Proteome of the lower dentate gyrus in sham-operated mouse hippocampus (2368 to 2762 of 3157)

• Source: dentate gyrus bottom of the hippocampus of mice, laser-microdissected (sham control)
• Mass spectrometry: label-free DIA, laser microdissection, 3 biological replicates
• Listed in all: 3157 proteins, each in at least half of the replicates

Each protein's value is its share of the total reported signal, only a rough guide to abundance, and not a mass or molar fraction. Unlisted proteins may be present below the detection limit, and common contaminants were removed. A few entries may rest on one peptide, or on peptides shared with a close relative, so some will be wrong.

gene	accession	description	amount (ppm)	seen_in
Man2c1	Q91W89	Alpha-mannosidase 2C1	22	3/3
Birc6	O88738	Dual E2 ubiquitin-conjugating enzyme/E3 ubiquitin-protein ligase BIRC6	22	3/3
Agrn	A2ASQ1	Agrin	22	3/3
Ubqln2	Q9QZM0	Ubiquilin-2	22	3/3
Mrtfb	P59759	Myocardin-related transcription factor B	22	3/3
Ddn	Q80TS7	Dendrin	22	3/3
Rptor	Q8K4Q0	Regulatory-associated protein of mTOR	22	3/3
Capn5	O08688	Calpain-5	22	3/3
Pnn	O35691	Pinin	22	3/3
Slc25a51	Q5HZI9	Mitochondrial nicotinamide adenine dinucleotide transporter SLC25A51	22	2/3
Mrps30	Q9D0G0	Large ribosomal subunit protein mL65	22	3/3
Puf60	Q3UEB3	Poly(U)-binding-splicing factor PUF60	22	3/3
Dguok	Q9QX60	Deoxyguanosine kinase, mitochondrial	22	3/3
Nlgn4l	B0F2B4	Neuroligin 4-like	22	3/3
Cyp2d11	P24457	Cytochrome P450 2D11	22	3/3
Agfg2	Q80WC7	Arf-GAP domain and FG repeat-containing protein 2	21	3/3
Cpq	Q9WVJ3	Carboxypeptidase Q	21	2/3
Trio	Q0KL02	Triple functional domain protein	21	3/3
Syt12	Q920N7	Synaptotagmin-12	21	3/3
Kcnj3	P63250	G protein-activated inward rectifier potassium channel 1	21	3/3
Eif4g3	Q80XI3	Eukaryotic translation initiation factor 4 gamma 3	21	3/3
Cpt2	P52825	Carnitine O-palmitoyltransferase 2, mitochondrial	21	3/3
Trnt1	Q8K1J6	CCA tRNA nucleotidyltransferase 1, mitochondrial	21	3/3
Clvs2	Q8BG92	Clavesin-2	21	3/3
Sec23b	Q9D662	Protein transport protein Sec23B	21	3/3
Comtd1	Q8BIG7	Catechol O-methyltransferase domain-containing protein 1	21	3/3
Wdr18	Q4VBE8	WD repeat-containing protein 18	21	3/3
Smpd3	Q9JJY3	Sphingomyelin phosphodiesterase 3	21	3/3
Mpc2	Q9D023	Mitochondrial pyruvate carrier 2	21	3/3
Ythdc2	B2RR83	3'-5' RNA helicase YTHDC2	21	2/3
Dock9	Q8BIK4	Dedicator of cytokinesis protein 9	21	3/3
Hgs	Q99LI8	Hepatocyte growth factor-regulated tyrosine kinase substrate	21	3/3
Hip1r	Q9JKY5	Huntingtin-interacting protein 1-related protein	21	3/3
Mtx2	O88441	Metaxin-2	21	3/3
Tacc1	Q6Y685	Transforming acidic coiled-coil-containing protein 1	21	3/3
Jph4	Q80WT0	Junctophilin-4	21	3/3
Rraga	Q80X95	Ras-related GTP-binding protein A	21	3/3
Bzw1	Q9CQC6	eIF5-mimic protein 2	21	3/3
Mybbp1a	Q7TPV4	Myb-binding protein 1A	21	3/3
Acot11	Q8VHQ9	Acyl-coenzyme A thioesterase 11	21	3/3
Stom	P54116	Stomatin	21	2/3
Vps4b	P46467	Vacuolar protein sorting-associated protein 4B	21	3/3
Ndel1	Q9ERR1	Nuclear distribution protein nudE-like 1	21	3/3
Acy1	Q99JW2	Aminoacylase-1	21	2/3
Dcun1d1	Q9QZ73	DCN1-like protein 1	20	3/3
Lars2	Q8VDC0	Probable leucine--tRNA ligase, mitochondrial	20	3/3
Hsd17b10	O08756	3-hydroxyacyl-CoA dehydrogenase type-2	20	3/3
Slc7a14	Q8BXR1	Solute carrier family 7 member 14	20	3/3
Ipo9	Q91YE6	Importin-9	20	3/3
Mlycd	Q99J39	Malonyl-CoA decarboxylase, mitochondrial	20	3/3
Kcnj10	Q9JM63	ATP-sensitive inward rectifier potassium channel 10	20	3/3
Smarce1	O54941	SWI/SNF-related matrix-associated actin-dependent regulator of chromatin subfamily E member 1	20	3/3
Osgep	Q8BWU5	tRNA N6-adenosine threonylcarbamoyltransferase	20	3/3
Rab3gap1	Q80UJ7	Rab3 GTPase-activating protein catalytic subunit	20	3/3
Thrap3	Q569Z6	Thyroid hormone receptor-associated protein 3	20	3/3
Gja1	P23242	Gap junction alpha-1 protein	20	3/3
Acp1	Q9D358	Low molecular weight phosphotyrosine protein phosphatase	20	2/3
Mpi	Q924M7	Mannose-6-phosphate isomerase	20	3/3
Camsap3	Q80VC9	Calmodulin-regulated spectrin-associated protein 3	20	3/3
Pfkfb2	P70265	6-phosphofructo-2-kinase/fructose-2,6-bisphosphatase 2	20	3/3
Snap29	Q9ERB0	Synaptosomal-associated protein 29	20	3/3
Robo2	Q7TPD3	Roundabout homolog 2	20	3/3
Ubxn1	Q922Y1	UBX domain-containing protein 1	20	3/3
Fkbp1a	P26883	Peptidyl-prolyl cis-trans isomerase FKBP1A	20	3/3
Bola1	Q9D8S9	BolA-like protein 1	20	3/3
Upf2	A2AT37	Regulator of nonsense transcripts 2	20	2/3
Tomm34	Q9CYG7	Mitochondrial import receptor subunit TOM34	20	3/3
Tenm4	Q3UHK6	Teneurin-4	20	3/3
Lman2l	P59481	VIP36-like protein	20	3/3
Ttyh1	Q9D3A9	Protein tweety homolog 1	20	3/3
Col4a4	Q9QZR9	Collagen alpha-4(IV) chain	20	3/3
Actr10	Q9QZB7	Actin-related protein 10	20	3/3
Tars2	Q3UQ84	Threonine--tRNA ligase, mitochondrial	20	3/3
Ttc9b	Q9D6E4	Tetratricopeptide repeat protein 9B	20	2/3
Mtor	Q9JLN9	Serine/threonine-protein kinase mTOR	19	3/3
Hdhd3	Q9CYW4	Haloacid dehalogenase-like hydrolase domain-containing protein 3	19	3/3
Asns	Q61024	Asparagine synthetase [glutamine-hydrolyzing]	19	3/3
Wdr47	Q8CGF6	WD repeat-containing protein 47	19	3/3
Shroom2	A2ALU4	Protein Shroom2	19	3/3
Tnik	P83510	Traf2 and NCK-interacting protein kinase	19	3/3
Ctps1	P70698	CTP synthase 1	19	3/3
Clip1	Q922J3	CAP-Gly domain-containing linker protein 1	19	3/3
Cluh	Q5SW19	Clustered mitochondria protein homolog	19	3/3
Asah1	Q9WV54	Acid ceramidase	19	3/3
Aff3	P51827	AF4/FMR2 family member 3	19	3/3
Cep170	Q6A065	Centrosomal protein of 170 kDa	19	3/3
Ewsr1	Q61545	RNA-binding protein EWS	19	3/3
Atp8a1	P70704	Phospholipid-transporting ATPase IA	19	3/3
Mrps5	Q99N87	Small ribosomal subunit protein uS5m	19	2/3
Gstz1	Q9WVL0	Maleylacetoacetate isomerase	19	2/3
Vps53	Q8CCB4	Vacuolar protein sorting-associated protein 53 homolog	19	3/3
Eif2b2	Q99LD9	Translation initiation factor eIF2B subunit beta	19	2/3
Cert1	Q9EQG9	Ceramide transfer protein	19	3/3
Cdk5	P49615	Cyclin-dependent kinase 5	19	3/3
Cnnm1	Q0GA42	Metal transporter CNNM1	19	3/3
Pex5	O09012	Peroxisomal targeting signal 1 receptor	19	3/3
Crtc1	Q68ED7	CREB-regulated transcription coactivator 1	19	3/3
Htatsf1	Q8BGC0	17S U2 SnRNP complex component HTATSF1	19	3/3
Cul2	Q9D4H8	Cullin-2	19	3/3
Plrg1	Q922V4	Pleiotropic regulator 1	19	3/3
Inf2	Q0GNC1	Inverted formin-2	19	3/3
Hdac6	Q9Z2V5	Protein deacetylase HDAC6	19	3/3
Tbl2	Q9R099	Transducin beta-like protein 2	19	3/3
Afdn	Q9QZQ1	Afadin	19	3/3
Lactb2	Q99KR3	Endoribonuclease LACTB2	19	3/3
Mrps18b	Q99N84	Small ribosomal subunit protein mS40	19	3/3
Ppif	Q99KR7	Peptidyl-prolyl cis-trans isomerase F, mitochondrial	19	3/3
Tubg1	P83887	Tubulin gamma-1 chain	19	3/3
Emc6	Q9CQW0	ER membrane protein complex subunit 6	19	3/3
Sipa1l3	G3X9J0	Signal-induced proliferation-associated 1-like protein 3	19	3/3
Dpy30	Q99LT0	Protein dpy-30 homolog	18	3/3
Rae1	Q8C570	mRNA export factor	18	3/3
Metap2	O08663	Methionine aminopeptidase 2	18	3/3
Arfgap2	Q99K28	ADP-ribosylation factor GTPase-activating protein 2	18	3/3
Calu	O35887	Calumenin	18	2/3
Bcr	Q6PAJ1	Breakpoint cluster region protein	18	3/3
Sarm1	Q6PDS3	NAD(+) hydrolase SARM1	18	3/3
Sco1	Q5SUC9	Protein SCO1 homolog, mitochondrial	18	3/3
Taok2	Q6ZQ29	Serine/threonine-protein kinase TAO2	18	3/3
Mrs2	Q5NCE8	Magnesium transporter MRS2 homolog, mitochondrial	18	3/3
Mpc1	P63030	Mitochondrial pyruvate carrier 1	18	2/3
Cldn11	Q60771	Claudin-11	18	3/3
Fkbp3	Q62446	Peptidyl-prolyl cis-trans isomerase FKBP3	18	2/3
Ipo11	Q8K2V6	Importin-11	18	3/3
Slc27a1	Q60714	Long-chain fatty acid transport protein 1	18	3/3
Eif3m	Q99JX4	Eukaryotic translation initiation factor 3 subunit M	18	3/3
Cacybp	Q9CXW3	Calcyclin-binding protein	18	3/3
Fbxo6	Q9QZN4	F-box only protein 6	18	3/3
Kif3b	Q61771	Kinesin-like protein KIF3B	18	3/3
Mif	P34884	Macrophage migration inhibitory factor	18	3/3
Mtrex	Q9CZU3	Exosome RNA helicase MTR4	18	2/3
Coq8a	Q60936	Atypical kinase COQ8A, mitochondrial	18	2/3
Ubxn7	Q6P5G6	UBX domain-containing protein 7	18	3/3
Gmppa	Q922H4	Mannose-1-phosphate guanylyltransferase regulatory subunit alpha	18	3/3
Uap1l1	Q3TW96	UDP-N-acetylhexosamine pyrophosphorylase-like protein 1	18	2/3
Gpt2	Q8BGT5	Alanine aminotransferase 2	18	2/3
Arl1	P61211	ADP-ribosylation factor-like protein 1	18	3/3
Gpx4	O70325	Phospholipid hydroperoxide glutathione peroxidase GPX4	18	3/3
Ap3m1	Q9JKC8	AP-3 complex subunit mu-1	18	3/3
Mmut	P16332	Methylmalonyl-CoA mutase, mitochondrial	18	3/3
Grm4	Q68EF4	Metabotropic glutamate receptor 4	18	3/3
Fcsk	Q7TMC8	L-fucose kinase	18	3/3
Top3b	Q9Z321	DNA topoisomerase 3-beta-1	18	3/3
Dpys	Q9EQF5	Dihydropyrimidinase	17	2/3
Ndufs5	Q99LY9	NADH dehydrogenase [ubiquinone] iron-sulfur protein 5	17	2/3
Abl2	Q4JIM5	Tyrosine-protein kinase ABL2	17	3/3
Iqcb1	Q8BP00	IQ calmodulin-binding motif-containing protein 1	17	3/3
Snx6	Q6P8X1	Sorting nexin-6	17	3/3
Bcas1	Q80YN3	Breast carcinoma-amplified sequence 1 homolog	17	2/3
Rrbp1	Q99PL5	Ribosome-binding protein 1	17	3/3
Brinp1	Q920P3	BMP/retinoic acid-inducible neural-specific protein 1	17	3/3
Eps15	P42567	Epidermal growth factor receptor substrate 15	17	3/3
Bcl2l2	P70345	Bcl-2-like protein 2	17	3/3
Lamp5	Q9D387	Lysosome-associated membrane glycoprotein 5	17	3/3
Stk39	Q9Z1W9	STE20/SPS1-related proline-alanine-rich protein kinase	17	3/3
Slc2a13	Q3UHK1	Proton myo-inositol cotransporter	17	2/3
Hsdl2	Q2TPA8	Hydroxysteroid dehydrogenase-like protein 2	17	2/3
Bud31	Q6PGH1	Protein BUD31 homolog	17	3/3
Paox	Q8C0L6	Peroxisomal N(1)-acetyl-spermine/spermidine oxidase	17	3/3
Stx6	Q9JKK1	Syntaxin-6	17	3/3
Exoc7	O35250	Exocyst complex component 7	17	3/3
Ctnnd1	P30999	Catenin delta-1	17	3/3
Pvalb	P32848	Parvalbumin alpha	17	3/3
Spryd4	Q91WK1	SPRY domain-containing protein 4	17	3/3
Sorbs2	Q3UTJ2	Sorbin and SH3 domain-containing protein 2	17	3/3
Plcg1	Q62077	1-phosphatidylinositol 4,5-bisphosphate phosphodiesterase gamma-1	17	3/3
Mrpl38	Q8K2M0	Large ribosomal subunit protein mL38	17	3/3
Tpd52l2	Q9CYZ2	Tumor protein D54	17	3/3
Gpr37	Q9QY42	Prosaposin receptor GPR37	17	3/3
Pmpca	Q9DC61	Mitochondrial-processing peptidase subunit alpha	17	3/3
Ephb2	P54763	Ephrin type-B receptor 2	17	3/3
Hmgcs1	Q8JZK9	Hydroxymethylglutaryl-CoA synthase, cytoplasmic	17	3/3
Gba2	Q69ZF3	Non-lysosomal glucosylceramidase	17	3/3
Arpc1b	Q9WV32	Actin-related protein 2/3 complex subunit 1B	17	3/3
Vps35l	Q8BWQ6	VPS35 endosomal protein-sorting factor-like	17	3/3
Ss18	Q62280	Protein SSXT	17	2/3
Inpp5j	P59644	Phosphatidylinositol 4,5-bisphosphate 5-phosphatase A	17	3/3
Cdc23	Q8BGZ4	Cell division cycle protein 23 homolog	17	3/3
Cntn2	Q61330	Contactin-2	17	3/3
Snph	Q80U23	Syntaphilin	17	3/3
Rabgef1	Q9JM13	Rab5 GDP/GTP exchange factor	17	3/3
Gns	Q8BFR4	N-acetylglucosamine-6-sulfatase	16	2/3
Celsr2	Q9R0M0	Cadherin EGF LAG seven-pass G-type receptor 2	16	3/3
Rab33b	O35963	Ras-related protein Rab-33B	16	3/3
Adprs	Q8CG72	ADP-ribosylhydrolase ARH3	16	2/3
Cdc37	Q61081	Hsp90 co-chaperone Cdc37	16	3/3
Sos1	Q62245	Son of sevenless homolog 1	16	3/3
Dnaja4	Q9JMC3	DnaJ homolog subfamily A member 4	16	3/3
Psmd4	O35226	26S proteasome non-ATPase regulatory subunit 4	16	3/3
Dnajb4	Q9D832	DnaJ homolog subfamily B member 4	16	3/3
Sdhd	Q9CXV1	Succinate dehydrogenase [ubiquinone] cytochrome b small subunit, mitochondrial	16	3/3
Reep2	Q8VCD6	Receptor expression-enhancing protein 2	16	3/3
Cadm1	Q8R5M8	Cell adhesion molecule 1	16	3/3
Hectd1	Q69ZR2	E3 ubiquitin-protein ligase HECTD1	16	3/3
Gapvd1	Q6PAR5	GTPase-activating protein and VPS9 domain-containing protein 1	16	3/3
Wdr77	Q99J09	Methylosome protein WDR77	16	3/3
Aplp2	Q06335	Amyloid beta precursor like protein 2	16	3/3
Naprt	Q8CC86	Nicotinate phosphoribosyltransferase	16	3/3
Stim1	P70302	Stromal interaction molecule 1	16	3/3
Clasp1	Q80TV8	CLIP-associating protein 1	16	3/3
Mbtps1	Q9WTZ2	Membrane-bound transcription factor site-1 protease	16	2/3
Gfra2	O08842	GDNF family receptor alpha-2	16	3/3
Dclk2	Q6PGN3	Serine/threonine-protein kinase DCLK2	16	3/3
Plxnb2	B2RXS4	Plexin-B2	16	3/3
Ctnnbl1	Q9CWL8	Beta-catenin-like protein 1	16	2/3
Acsl4	Q9QUJ7	Long-chain-fatty-acid--CoA ligase 4	16	3/3
Gpcpd1	Q8C0L9	Glycerophosphocholine phosphodiesterase GPCPD1	16	3/3
Plch2	A2AP18	1-phosphatidylinositol 4,5-bisphosphate phosphodiesterase eta-2	16	3/3
Stk26	Q99JT2	Serine/threonine-protein kinase 26	16	3/3
Mrps23	Q8VE22	Small ribosomal subunit protein mS23	16	3/3
Hars2	Q99KK9	Histidine--tRNA ligase, mitochondrial	16	3/3
Osbp2	Q5QNQ6	Oxysterol-binding protein 2	16	3/3
Ttc1	Q91Z38	Tetratricopeptide repeat protein 1	16	3/3
Atp13a1	Q9EPE9	Endoplasmic reticulum transmembrane helix translocase	16	3/3
Uchl5	Q9WUP7	Ubiquitin carboxyl-terminal hydrolase isozyme L5	16	2/3
RO60	O08848	RNA-binding protein Ro60	16	3/3
Ppm1g	Q61074	Protein phosphatase 1G	16	3/3
Bmerb1	Q8R1Y2	bMERB domain-containing protein 1	16	3/3
Ufl1	Q8CCJ3	E3 UFM1-protein ligase 1	16	3/3
Hint3	Q9CPS6	Adenosine 5'-monophosphoramidase HINT3	16	3/3
Rwdd1	Q9CQK7	RWD domain-containing protein 1	16	2/3
Fam234b	Q8BYI8	Protein FAM234B	16	3/3
Aacs	Q9D2R0	Acetoacetyl-CoA synthetase	16	3/3
Osbp	Q3B7Z2	Oxysterol-binding protein 1	16	3/3
Hectd3	Q3U487	E3 ubiquitin-protein ligase HECTD3	15	3/3
Txndc9	Q9CQ79	Thioredoxin domain-containing protein 9	15	2/3
Ric8a	Q3TIR3	Chaperone Ric-8A	15	2/3
Plpp4	Q0VBU9	Phospholipid phosphatase 4	15	3/3
Arfgap1	Q9EPJ9	ADP-ribosylation factor GTPase-activating protein 1	15	3/3
Ndufaf3	Q9JKL4	NADH dehydrogenase [ubiquinone] 1 alpha subcomplex assembly factor 3	15	3/3
Pgs1	Q8BHF7	CDP-diacylglycerol--glycerol-3-phosphate 3-phosphatidyltransferase, mitochondrial	15	3/3
Palmd	Q9JHU2	Palmdelphin	15	3/3
Drg1	P32233	Developmentally-regulated GTP-binding protein 1	15	3/3
Prepl	Q8C167	Prolyl endopeptidase-like	15	3/3
Isoc2a	P85094	Isochorismatase domain-containing protein 2A	15	2/3
Gldc	Q91W43	Glycine dehydrogenase (decarboxylating), mitochondrial	15	3/3
Cirbp	P60824	Cold-inducible RNA-binding protein	15	3/3
Ptbp3	Q8BHD7	Polypyrimidine tract-binding protein 3	15	3/3
Commd3	Q63829	COMM domain-containing protein 3	15	3/3
Smarcd1	Q61466	SWI/SNF-related matrix-associated actin-dependent regulator of chromatin subfamily D member 1	15	3/3
Naa20	P61600	N-alpha-acetyltransferase 20	15	3/3
Aamdc	Q8R0P4	Mth938 domain-containing protein	15	3/3
Gng4	P50153	Guanine nucleotide-binding protein G(I)/G(S)/G(O) subunit gamma-4	15	3/3
Plgrkt	Q9D3P8	Plasminogen receptor (KT)	15	3/3
Dock11	A2AF47	Dedicator of cytokinesis protein 11	15	2/3
Gdpgp1	Q3TLS3	GDP-D-glucose phosphorylase 1	15	3/3
Prkaa1	Q5EG47	5'-AMP-activated protein kinase catalytic subunit alpha-1	15	3/3
Nt5c2	Q3V1L4	Cytosolic purine 5'-nucleotidase	15	3/3
Rbbp9	O88851	Serine hydrolase RBBP9	15	2/3
Numa1	E9Q7G0	Nuclear mitotic apparatus protein 1	15	3/3
Setd7	Q8VHL1	Histone-lysine N-methyltransferase SETD7	15	3/3
Pbdc1	Q9D0B6	Protein PBDC1	15	3/3
Kiaa1671	Q8BRV5	Uncharacterized protein KIAA1671	15	3/3
Pdap1	Q3UHX2	28 kDa heat- and acid-stable phosphoprotein	15	3/3
Vti1b	O88384	Vesicle transport through interaction with t-SNAREs homolog 1B	15	3/3
Nit2	Q9JHW2	Omega-amidase NIT2	15	3/3
Elp5	Q99L85	Elongator complex protein 5	15	3/3
Mast3	Q3U214	Microtubule-associated serine/threonine-protein kinase 3	15	3/3
Lyz1	P17897	Lysozyme C-1	15	2/3
Vbp1	P61759	Prefoldin subunit 3	15	3/3
C2cd4c	Q5HZI2	C2 calcium-dependent domain-containing protein 4C	15	2/3
Camk1	Q91YS8	Calcium/calmodulin-dependent protein kinase type 1	15	3/3
Eif3h	Q91WK2	Eukaryotic translation initiation factor 3 subunit H	15	3/3
Xrn1	P97789	5'-3' exoribonuclease 1	14	3/3
Srp68	Q8BMA6	Signal recognition particle subunit SRP68	14	3/3
Srp54	P14576	Signal recognition particle subunit SRP54	14	3/3
Lrp1b	Q9JI18	Low-density lipoprotein receptor-related protein 1B	14	3/3
Akt3	Q9WUA6	RAC-gamma serine/threonine-protein kinase	14	3/3
Mt2	P02798	Metallothionein-2	14	3/3
Rapgefl1	Q68EF8	Rap guanine nucleotide exchange factor-like 1	14	3/3
Ubap2l	Q80X50	Ubiquitin-associated protein 2-like	14	3/3
Rnf14	Q9JI90	E3 ubiquitin-protein ligase RNF14	14	3/3
Csnk1g2/Csnk1g3	Q8BVP5	Casein kinase I isoform gamma-2	14	3/3
Prex1	Q69ZK0	Phosphatidylinositol 3,4,5-trisphosphate-dependent Rac exchanger 1 protein	14	3/3
Csnk1g1	Q8BTH8	Casein kinase I isoform gamma-1	14	2/3
Numb	Q9QZS3	Protein numb homolog	14	3/3
Sidt1	Q6AXF6	SID1 transmembrane family member 1	14	3/3
Cdh11	P55288	Cadherin-11	14	3/3
Lrrc40	Q9CRC8	Leucine-rich repeat-containing protein 40	14	2/3
Ranbp3	Q9CT10	Ran-binding protein 3	14	3/3
Cfap20	Q8BTU1	Cilia- and flagella-associated protein 20	14	3/3
Atat1	Q8K341	Alpha-tubulin N-acetyltransferase 1	14	3/3
Skic8	Q9ERF3	Superkiller complex protein 8	14	3/3
Iqsec3	Q3TES0	IQ motif and SEC7 domain-containing protein 3	14	3/3
Acsl3	Q9CZW4	Fatty acid CoA ligase Acsl3	14	3/3
Arsa	P50428	Arylsulfatase A	14	3/3
Tmem30a	Q8VEK0	Cell cycle control protein 50A	14	2/3
Dbndd2	Q9CRD4	Dysbindin domain-containing protein 2	14	3/3
Pten	O08586	Phosphatidylinositol 3,4,5-trisphosphate 3-phosphatase and dual-specificity protein phosphatase PTEN	14	3/3
Tbk1	Q9WUN2	Serine/threonine-protein kinase TBK1	14	3/3
Vipas39	Q8BGQ1	Spermatogenesis-defective protein 39 homolog	14	3/3
Rgs14	P97492	Regulator of G-protein signaling 14	14	3/3
Q9CYS6	Q9CYS6	Uncharacterized protein C2orf72 homolog	14	2/3
Vps26a	P40336	Vacuolar protein sorting-associated protein 26A	14	3/3
Lyrm7	Q9DA03	Complex III assembly factor LYRM7	14	3/3
Fermt2	Q8CIB5	Fermitin family homolog 2	14	3/3
Timm50	Q9D880	Mitochondrial import inner membrane translocase subunit TIM50	14	3/3
Klhl22	Q99JN2	Kelch-like protein 22	14	3/3
Brox	Q8K2Q7	BRO1 domain-containing protein BROX	14	2/3
Vars2	Q3U2A8	Valine--tRNA ligase, mitochondrial	14	3/3
Kif5b	Q61768	Kinesin-1 heavy chain	14	3/3
Calcoco1	Q8CGU1	Calcium-binding and coiled-coil domain-containing protein 1	14	3/3
Armc8	Q9DBR3	Armadillo repeat-containing protein 8	14	3/3
Katnb1	Q8BG40	Katanin p80 WD40 repeat-containing subunit B1	14	2/3
Mvb12b	Q6KAU4	Multivesicular body subunit 12B	14	2/3
Agk	Q9ESW4	Acylglycerol kinase, mitochondrial	14	3/3
Arl15	Q8BGR6	ADP-ribosylation factor-like protein 15	14	3/3
Arhgef12	Q8R4H2	Rho guanine nucleotide exchange factor 12	14	3/3
Chchd4	Q8VEA4	Mitochondrial intermembrane space import and assembly protein 40	14	3/3
Gprc5b	Q923Z0	G-protein coupled receptor family C group 5 member B	14	3/3
Carmil2	Q3V3V9	Capping protein, Arp2/3 and myosin-I linker protein 2	14	3/3
Naa35	Q6PHQ8	N-alpha-acetyltransferase 35, NatC auxiliary subunit	13	3/3
Micos10	Q7TNS2	MICOS complex subunit Mic10	13	3/3
Arfip1	G5E8V9	Arfaptin-1	13	3/3
Ccdc177	Q3UHB8	Coiled-coil domain-containing protein 177	13	3/3
Rab30	Q923S9	Ras-related protein Rab-30	13	3/3
Clvs1	Q9D4C9	Clavesin-1	13	2/3
Arfgef1	G3X9K3	Brefeldin A-inhibited guanine nucleotide-exchange protein 1	13	2/3
Dmwd	Q08274	Dystrophia myotonica WD repeat-containing protein	13	3/3
Vps13c	Q8BX70	Intermembrane lipid transfer protein VPS13C	13	3/3
Gfus	P23591	GDP-L-fucose synthase	13	2/3
Naaa	Q9D7V9	N-acylethanolamine-hydrolyzing acid amidase	13	3/3
Snrpb2	Q9CQI7	U2 small nuclear ribonucleoprotein B''	13	2/3
Itpa	Q9D892	Inosine triphosphate pyrophosphatase	13	3/3
Ccdc92	Q8VDN4	Coiled-coil domain-containing protein 92	13	2/3
Pik3r1	P26450	Phosphatidylinositol 3-kinase regulatory subunit alpha	13	3/3
Vps18	Q8R307	Vacuolar protein sorting-associated protein 18 homolog	13	3/3
Lrfn1	Q2WF71	Leucine-rich repeat and fibronectin type III domain-containing protein 1	13	3/3
Osbpl8	B9EJ86	Oxysterol-binding protein-related protein 8	13	3/3
Rbp1	Q00915	Retinol-binding protein 1	13	3/3
Dpp8	Q80YA7	Dipeptidyl peptidase 8	13	2/3
Mrpl50	Q8VDT9	Large ribosomal subunit protein mL50	13	2/3
Tdrkh	Q80VL1	Tudor and KH domain-containing protein	13	3/3
Brsk2	Q69Z98	Serine/threonine-protein kinase BRSK2	13	3/3
Eml4	Q3UMY5	Echinoderm microtubule-associated protein-like 4	13	3/3
Eci2	Q9WUR2	Enoyl-CoA delta isomerase 2	13	2/3
Ocrl	Q6NVF0	Inositol polyphosphate 5-phosphatase OCRL	13	2/3
Dlgap4	B1AZP2	Disks large-associated protein 4	13	2/3
Rab1b	Q9D1G1	Ras-related protein Rab-1B	13	3/3
Rab12	P35283	Ras-related protein Rab-12	13	3/3
Rab3ip	Q68EF0	Rab-3A-interacting protein	13	3/3
Cnnm3	Q32NY4	Metal transporter CNNM3	13	2/3
Hmox2	O70252	Heme oxygenase 2	13	3/3
Bcas3	Q8CCN5	BCAS3 microtubule associated cell migration factor	13	3/3
Scrg1	O88745	Scrapie-responsive protein 1	13	3/3
Cd82	P40237	CD82 antigen	12	2/3
Tbc1d24	Q3UUG6	TBC1 domain family member 24	12	3/3
Xpo5	Q924C1	Exportin-5	12	3/3
Scfd1	Q8BRF7	Sec1 family domain-containing protein 1	12	3/3
Mpdz	Q8VBX6	Multiple PDZ domain protein	12	2/3
Ttc38	A3KMP2	Tetratricopeptide repeat protein 38	12	3/3
Snx1	Q9WV80	Sorting nexin-1	12	3/3
Svop	Q8BFT9	Synaptic vesicle 2-related protein	12	3/3
Prps2	Q9CS42	Ribose-phosphate pyrophosphokinase 2	12	2/3
Tbc1d17	Q8BYH7	TBC1 domain family member 17	12	3/3
Znf512	Q69Z99	Zinc finger protein 512	12	3/3
Uck1	P52623	Uridine-cytidine kinase 1	12	3/3
Atp5mg	Q9CPQ8	ATP synthase F(0) complex subunit g, mitochondrial	12	3/3
Mccc2	Q3ULD5	Methylcrotonoyl-CoA carboxylase beta chain, mitochondrial	12	3/3
Snrpc	Q62241	U1 small nuclear ribonucleoprotein C	12	3/3
Psmg2	Q9EST4	Proteasome assembly chaperone 2	12	3/3
Vps33b	P59016	Vacuolar protein sorting-associated protein 33B	12	3/3
Spg7	Q3ULF4	Mitochondrial inner membrane m-AAA protease component paraplegin	12	2/3
Ipo5	Q8BKC5	Importin-5	12	2/3
Dhdh	Q9DBB8	Trans-1,2-dihydrobenzene-1,2-diol dehydrogenase	12	3/3
Acss1	Q99NB1	Acetyl-coenzyme A synthetase 2-like, mitochondrial	12	3/3
Slc9a7	Q8BLV3	Sodium/hydrogen exchanger 7	12	3/3
Mtap	Q9CQ65	S-methyl-5'-thioadenosine phosphorylase	12	3/3
Ptcd3	Q14C51	Small ribosomal subunit protein mS39	12	3/3
Sel1l	Q9Z2G6	Protein sel-1 homolog 1	12	3/3
Kctd21/Kctd1	Q3URF8	BTB/POZ domain-containing protein KCTD21	12	2/3
Dnajc8	Q6NZB0	DnaJ homolog subfamily C member 8	12	2/3
Smu1	Q3UKJ7	WD40 repeat-containing protein SMU1	12	3/3
Nrbp1	Q99J45	Nuclear receptor-binding protein	12	3/3
Sra1	Q80VJ2	Steroid receptor RNA activator 1	11	2/3
Dhx30	Q99PU8	ATP-dependent RNA helicase DHX30	11	3/3
Nudt5	Q9JKX6	ADP-sugar pyrophosphatase	11	2/3
Erg28	Q9ERY9	Ergosterol biosynthetic protein 28 homolog	11	2/3
Slc12a2	P55012	Solute carrier family 12 member 2	11	3/3
Ppp1r2	Q9DCL8	Protein phosphatase inhibitor 2	11	3/3
Grcc10	O35127	Protein C10	11	3/3
Impact	O55091	Protein IMPACT	11	3/3
Cnn3	Q9DAW9	Calponin-3	11	3/3
Ago3	Q8CJF9	Protein argonaute-3	11	3/3
Maged1	Q9QYH6	Melanoma-associated antigen D1	11	2/3
Ralgapa1	Q6GYP7	Ral GTPase-activating protein subunit alpha-1	11	3/3
Cdip1	Q9DB75	Cell death-inducing p53-target protein 1	11	2/3
Slc39a12	Q5FWH7	Zinc transporter ZIP12	11	3/3
Ctr9	Q62018	RNA polymerase-associated protein CTR9 homolog	11	3/3
Dusp28	Q8BTR5	Dual specificity phosphatase 28	11	2/3
Tinagl1	Q99JR5	Tubulointerstitial nephritis antigen-like	11	3/3
Naa50	Q6PGB6	N-alpha-acetyltransferase 50	11	2/3
Selenow	P63300	Selenoprotein W	11	3/3
Smc3	Q9CW03	Structural maintenance of chromosomes protein 3	11	3/3
Rheb	Q921J2	GTP-binding protein Rheb	11	3/3